EGM_11173 – Glycerol-3-phosphate dehydrogenase, Macaca fascicularis

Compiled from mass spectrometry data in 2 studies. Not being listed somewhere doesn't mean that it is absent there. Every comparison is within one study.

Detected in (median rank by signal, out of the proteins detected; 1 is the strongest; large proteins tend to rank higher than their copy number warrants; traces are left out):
• spinal cord  no. 880 of 5200 (1 study)
• cerebral cortex  no. 980 of 5300 (1 study)
• liver  no. 1300 of 4300 (1 study)